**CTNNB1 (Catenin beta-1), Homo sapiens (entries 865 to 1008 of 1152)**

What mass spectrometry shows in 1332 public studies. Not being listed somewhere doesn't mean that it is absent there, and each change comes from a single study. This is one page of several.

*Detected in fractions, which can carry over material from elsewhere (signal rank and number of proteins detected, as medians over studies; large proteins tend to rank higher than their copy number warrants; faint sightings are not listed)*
- glioblastoma cells, culture medium | rank 500 of 2400 (1 study)
- IMR-90 cells, insoluble fraction | rank 910 of 7300 (1 study)
- MCF7 cells, membrane and organelle fraction | rank 460 of 1800 (1 study)
- Expi293F cells, extracellular vesicles | rank 580 of 2900 (1 study)
- JEG-3 cells, extracellular vesicles (Homo sapiens with Zika virus) | rank 440 of 1600 (1 study)
- breast cancer cell lines, culture medium | rank 420 of 1500 (1 study)
- DOK cells, migrasomes | rank 520 of 2300 (1 study)
- cerebral cortex, sarkosyl-insoluble fraction | rank 470 of 1800 (1 study)
- white matter, extracellular vesicles | rank 650 of 3500 (1 study)
- pancreatic cancer cell lines, nucleus | rank 590 of 2800 (1 study)
- IMR-90 cells, soluble fraction | rank 940 of 7100 (1 study)
- LoVo cells, culture medium | rank 530 of 2100 (1 study)
- amniotic fluid, extracellular vesicles | rank 740 of 4100 (2 studies, 400 to 1100)
- middle frontal gyrus, membranes | rank 490 of 1700 (1 study)
- brain microvascular endothelial cells, extracellular vesicles | rank 650 of 2900 (1 study)
- induced pluripotent stem cells, mitochondria-enriched membranes | rank 690 of 3300 (1 study)
- iPSC-derived cardiac fibroblast matrix, decellularized extracellular matrix | rank 910 of 5700 (1 study)
- HCT116 cells, culture medium | rank 590 of 2400 (1 study)
- colorectal cancer cell lines, culture medium | rank 780 of 4100 (1 study)
- MCF-7 cells, extracellular vesicles | rank 590 of 2300 (2 studies, 430 to 750)
- brain, extracellular vesicles | rank 600 of 2400 (2 studies, 200 to 1000)
- LS1034 cells, culture medium | rank 940 of 5700 (1 study)
- brain white matter, myelin | rank 850 of 4600 (1 study)
- HEK293T cells, lysosomes | rank 660 of 2700 (1 study)
- lung cancer cell lines, culture medium | rank 820 of 4100 (1 study)
- RPE1 cells, chromatin | rank 880 of 4600 (1 study)
- HPDE cells, culture medium | rank 580 of 2000 (1 study)
- SW480 cells, culture medium | rank 930 of 5100 (1 study)
- HEK293F cells, nucleus | rank 950 of 5100 (1 study)
- pancreatic cancer cell lines, culture medium | rank 860 of 4100 (1 study)
- umbilical vein endothelial cells, mitochondria | rank 740 of 2900 (1 study)
- liver, microsomes | rank 850 of 3800 (1 study)
- COLO 205 cells, culture medium | rank 650 of 2200 (1 study)
- ASC52telo cells, extracellular vesicles | rank 870 of 3700 (1 study)
- HAP1 cells, mitochondria | rank 780 of 2700 (1 study)
- HEK293 cells, chromatin | rank 1000 of 4500 (1 study)
- HEK293F cells, microsomes | rank 930 of 3500 (1 study)
- hippocampus, RIPA buffer extract | rank 1100 of 4200 (1 study)
- retina, lysis buffer extract | rank 1200 of 4400 (1 study)
- foreskin fibroblasts, nucleus | rank 1300 of 4500 (1 study)
- foreskin fibroblasts, cytoplasm | rank 1600 of 5900 (1 study)
- NGP cells, plasma membrane | rank 1600 of 5500 (1 study)
- engineered vascular tissue, soluble extract | rank 1900 of 8100 (1 study)

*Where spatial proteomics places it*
- plasma membrane | U2OS cells, Flp-In 293 cells, MRC-5 cells, fibroblasts, HFFF2 cells, HCC827 cells, NCI-H322 cells, U251 cells, liver, HEK293 cells, SGBS preadipocytes, CFBE41o- cells, A549 cells

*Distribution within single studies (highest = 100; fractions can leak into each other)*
- prostate cancer cell lines 100, upper aerodigestive tract cancer cell lines 87, biliary tract cancer cell lines 81, endometrium cancer cell lines 77, down to haematopoietic and lymphoid cancer cell lines 11
- HBMEC/ciB cells plasma membrane 100, hCMEC/D3 cells plasma membrane 80, HBMEC/ciB cells crude membranes 50, hCMEC/D3 cells crude membranes 38
- hepatocytes 100, hepatic stellate cells 63, liver sinusoidal endothelial cells 36, Kupffer cells 14
- induced pluripotent stem cells 100, HT-29 cells 86, RKO cells 17
- embryoid bodies 100, embryonic stem cells 47, foreskin fibroblasts 43
- A-498 cells 100, ECRF24 cells 78, ACHN cells 69, Caki-2 cells 25, down to Caki-1 cells 14
- TOM-1 cells cell surface 100, RS4;11 cells cell surface 41, EBV B lymphoblastoid cells cell surface 32, SEM cells cell surface 27, down to SUP-B15 cells cell surface 21
- KG-1a cells 100, UT-7 cells 28, SET-2 cells 26, SKM-1 cells 13, down to HL-60 cells 2
- SK-MEL-1 cells 100, SH-4 cells 39, G-361 cells 32, RPMI-7951 cells 30, down to SK-MEL-3 cells 19
- RPMI-8402 cells 100, KARPAS-45 cells 56, A3 cells 53, 697 cells 47, down to REH cells 15
- SU.86.86 cells 100, COR-L24 cells 55, TT cells 33
- embryonic stem cells 100, 2102Ep cells 72, foreskin fibroblasts 35
- Caco-2 cells membranes 100, PNT2 cells membranes 81
- MKN cells 100, HFE cells 40, NUGC cells 8
- fractions of trophectoderm stem cells: extracellular vesicles 100, whole 10, nanovesicles 7
- SK-N-AS cells 100, CAL-33 cells 39, HEK293T cells 34, Jurkat cells 4
- stromal vascular fraction 100, white adipose tissue 61, adipocytes 21
- RPE1 cells 100, HCT116 cells 95, U2OS cells 66, HEK293T cells 48
- HepG2 cells 100, HuH-6 cells 94, SNU-182 cells 45, Hep3B cells 38, down to HLE cells 7
- A431 cells 100, LPS141 cells 70, SK-MEL-147 cells 62, MCF7 cells 28, down to BLM cells 5
- Panc 10.05 cells 100, HPAC cells 94, SW1990 cells 77, AsPC-1 cells 17, down to PANC-1 cells 7
- LNCaP cells 100, HepG2 cells 79, MCF7 cells 45, A549 cells 39, down to K562 cells 1
- HepG2 cells 100, Huh-6 cells 94, SNU-182 cells 45, Hep3B cells 38, down to HLE cells 7
- NCI-H1975 cells culture medium 100, NCI-H1437 cells culture medium 52, NCI-H23 cells culture medium 28
- GIN31 cells 100, astrocytes 40, GIN8 cells 31, GIN28 cells 24
- KURAMOCHI cells 100, NIH:OVCAR-3 cells 96, SK-OV-3 cells 67, CaOV3 cells 59, down to IGROV1 cells 7
- gastric tumor tissue 100, gastric tumor stroma 86, gastric tumor tissue immune cells 36
- MCF-12F cells mitochondria 100, T47D cells mitochondria 61, MDA-MB-231 cells mitochondria 2
- BT-549 cells 100, MCF10A cells 84, MDA-MB-231 cells 16
- fractions of HEK293T cells: REEP5-positive ER membrane vesicles 100, microsomes 75, whole 54
- fractions of MDA-MB-231 cells: large extracellular vesicles 100, motile vesicles 89, small extracellular vesicles 61, blebbisomes 34

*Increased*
- human 22Rv1 prostate cancer cells vs human RWPE-1 benign prostate epithelial cells; 22Rv1 prostate cancer cells vs benign RWPE-1 cells, both in MEM: 3.5x (n=3)
- human ASC/TERT1 adipose-derived mesenchymal stem cells carrying an empty vector; osteogenic induction for 14 days vs growth medium (day 0), mock control cells: 1.6x (n=3)
- primary B cells isolated from human peripheral blood and cultured; EBV infection (4 days) vs uninfected: 2.1x (n=3)
- primary B cells isolated from human peripheral blood and cultured; EBV infection (14 days) vs uninfected: 2.1x (n=3)
- primary human coronary artery endothelial cells cultured for 7 days; 1% O2 vs 20% O2 for 7 days: 1.5x (n=5)
- 10-week cortical organoids differentiated from human induced pluripotent stem cells vs human induced pluripotent stem cells (UCLiOO017-A-1 line); cortical organoids (IDMA medium) vs undifferentiated iPSCs: 2.6x (n=3)
- 10-week cortical organoids differentiated from human induced pluripotent stem cells vs human induced pluripotent stem cells (UCLiOO017-A-1 line); cortical organoids (BrainPhys medium) vs undifferentiated iPSCs: 1.7x (n=3)
- embryoid bodies differentiated from human hi12 iPSCs vs human hi12 induced pluripotent stem cells; embryoid bodies vs iPSCs: 1.6x (n=3)
- embryoid bodies differentiated from human H9 embryonic stem cells vs human H9 embryonic stem cells; embryoid body differentiation vs undifferentiated stem cells: 1.3x (n=3)
- embryoid bodies differentiated from human HS980 embryonic stem cells vs human HS980 embryonic stem cells; embryoid body differentiation vs undifferentiated stem cells: 2.1x (n=3)
- human H1944 lung adenocarcinoma cells grown after hormone deprivation; hydrocortisone (2.75 µM, 48 h) vs vehicle: 1.5x (n=3)
- human HEK293 cells; MRPS31 knockout vs wild type: 1.6x (n=4)
- cytosolic fraction of human HEK293 cells; MG132 vs untreated, in wild type: 37x (n=3)
- cytosolic fraction of human HEK293 cells; MG132 vs untreated, in Tim8b knockout: 48x (n=3)
- human HEK293 cells; MG132 vs untreated, in wild type: 1.9x (n=3)
- human HEK293 cells; MG132 vs untreated, in Tim8b knockout: 2x (n=3)
- human HEK293 Flp-In T-REx cells; ATP5MG-tFT vs ILE-Deg-tFT expression: 1.6x (n=4)
- mitoplasts from human HEK293 cells; ATPAF1, ATPAF2 and FMC1 triple knockout vs wild type: 1.6x (n=2)
- human HEK293T cells; MLN4924 (2 µM, 6 h) vs DMSO: 1.9x (n=3)
- human HEK293T cells; MLN4924 (2 µM, 24 h) vs DMSO: 2.5x (n=3)
- extracellular vesicles from human HEK-293T cells; TSPAN2 overexpression vs CD63 overexpression: 1.9x (n=3)
- human HEK293T cells; TIMMDC1 knockout vs wild type: 1.5x (n=3)
- human HEK293T cells; MG132 vs DMSO in complete medium: 7.2x (n=4)
- human HEK293T cells; MLN4924 vs DMSO in complete medium: 7.1x (n=4)
- human HEK293T cells; MG132 vs DMSO in cysteine-free medium: 4.7x (n=4)
- human HEK293T cells; MLN4924 vs DMSO in cysteine-free medium: 4.1x (n=4)
- human HFFF-TERT fibroblasts; MG132 (from 2 h after infection) vs no MG132, in vaccinia virus infection at 12 h: 1.6x (n=3)
- human HT-1080 cells; PSTK knockout vs wild type, both treated with BSO: 1.6x (n=5)
- human HT-1080 cells; BSO vs untreated, in PSTK knockout cells: 1.8x (n=5)
- induced hepatocytes differentiated from human iPSCs in culture vs human induced pluripotent stem cells; induced hepatocytes vs iPSCs, both control: 1.8x (n=5)
- human iPSC-derived NGN2-induced glial-free excitatory neurons (igNeurons) differentiated from iPSCs; day 40 neurons vs undifferentiated iPSCs: 2.2x (n=3)
- decellularized extracellular matrix deposited by iPSC-derived cardiac fibroblasts; pro-fibrotic conditions (no bFGF, higher seeding density) vs control (bFGF): 2.1x (n=3)
- human induced pluripotent stem cells differentiated into keratinocytes in culture; day 17 of differentiation vs day 0: 2.2x (n=5)
- human NGN3-inducible iPSC-derived neurons (NGN3m line) differentiated in culture; day 5 vs day 3 of doxycycline-induced NGN3 differentiation: 2.3x (n=3)
- human Ff-I01 iPSCs differentiated into hepatocyte-like cells in 2D culture; day 7 of differentiation vs day 0 iPSCs: 1.9x (n=3)
- human Ff-I01 iPSCs differentiated into hepatocyte-like cells in 2D culture; day 9 of differentiation vs day 0 iPSCs: 2.1x (n=3)
- human Ff-I01 iPSCs differentiated into hepatocyte-like cells in 2D culture; day 11 of differentiation vs day 0 iPSCs: 2.2x (n=3)
- human Ff-I01 iPSCs differentiated into hepatocyte-like cells in 2D culture; day 13 of differentiation vs day 0 iPSCs: 4x (n=3); this study has 2 more such comparisons
- immortalized human KM155C25 skeletal muscle satellite cells; differentiation day 3 (72 h) vs proliferating myoblasts (day -1): 1.3x (n=3)
- human LM3 hepatocellular carcinoma cells; MALAT1 knockdown vs negative control: 1.5x (n=3)
- human LNCaP prostate cancer cells vs human RWPE-1 benign prostate epithelial cells; LNCaP prostate cancer cells vs benign RWPE-1 cells, both in MEM: 4.3x (n=3)
- human LUHMES cells differentiated towards neurons in culture; day 15 of differentiation vs day 0, wild type: 3.2x (n=3)
- human MCF7 breast cancer cells; long-term estrogen-deprived (LTED) cells in their own estrogen-free medium vs parental cells in normal medium: 1.5x (n=3)
- human MCF7 breast cancer cells; long-term estrogen deprivation vs parental regular medium: 1.5x (n=3)
- human MDA-MB-231 breast cancer cells; palbociclib (7 days) vs DMSO, in serum-containing medium: 1.4x (n=2)
- human MM.1S multiple myeloma cells; E14 (1 µM, 18 h) vs DMSO: 2x (n=4)
- naive T cells from human blood, rested in culture for 24 h; PS-341 (bortezomib, 24 h) vs untreated: quantified only in Naive PS-341 (n=3)
- human OPM2 multiple myeloma cells; 100 nM carfilzomib (4 h) vs DMSO: 1.7x (n=3)
- human OPM2 multiple myeloma cells; 3 nM carfilzomib (16 h) vs DMSO: 1.4x (n=3)
- human PANC-1 pancreatic cancer cells; RMC-7977 (168 h) vs DMSO: 1.9x (n=3)
- human PaTu-8902 pancreatic cancer cells; 500 nM brequinar (7 days) vs DMSO: 1.4x (n=3)
- human PaTu-8902 pancreatic cancer cells; 5 uM brequinar (7 days) vs DMSO: 1.7x (n=3)
- human PC3 prostate cancer cells vs human RWPE-1 benign prostate epithelial cells; PC3 prostate cancer cells vs benign RWPE-1 cells, both in MEM: 2.6x (n=3)
- human ReNcell neural stem cells differentiated into neurons; day 3 vs day 0 of neuronal induction, 2D culture: 2x (n=2)
- human ReNcell neural stem cells differentiated into neurons; day 8 vs day 0 of neuronal induction, 2D culture: 2.2x (n=2)
- human ReNcell neural stem cells differentiated into neurons; day 18 vs day 0 of neuronal induction, 2D culture: 1.5x (n=2)
- human ReNcell neural stem cells differentiated into neurons; day 3 vs day 0 of neuronal induction, 3D culture: 1.5x (n=2)
- human SH-SY5Y neuroblastoma cells; FT671 vs DMSO, undifferentiated: 1.7x (n=3)
- human SH-SY5Y neuroblastoma cells; retinoic acid then retinoic acid plus TPA in 10% FBS for 6 days vs undifferentiated: 1.8x (n=3)
- human SH-SY5Y neuroblastoma cells; retinoic acid then retinoic acid plus TPA in 3% FBS for 6 days vs undifferentiated: 1.6x (n=3)
- pooled type II muscle fibers from skeletal muscle of women; 8 weeks of resistance training vs before training, type II fibers: 1.8x (n=12)
- human SKOV3-IP1 ovarian cancer cells; 500 nM decitabine vs untreated: 1.5x (n=3)
- human pluripotent stem cells differentiating into cerebral organoids; 8 days vs 0 min of differentiation: 1.3x (n=4)
- human SU-DHL-6 diffuse large B cell lymphoma cells; DOT1L inhibitor plus EZH2 inhibitor vs DMSO: 3.5x (n=4)
- human SW480 colorectal cancer cells; miR-497-5p mimic vs negative control mimic: 1.6x (n=3)
- human naive pluripotent stem cells differentiated in 2D culture toward trophectoderm; 2% DMSO vs N2B27 medium without DMSO: 1.8x
- laser-microdissected formalin-fixed post-mortem human brain tissue; MS chronic inactive lesion vs control white matter: 2.1x (n=3)

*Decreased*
- ascending colon biopsies from pediatric patients; Crohn's disease affected area vs non-affected area: 1.7x (n=32)
- primary human brain astrocytes cultured from healthy cortical tissue; SARS-CoV-2 infection vs mock: 1.6x (n=3)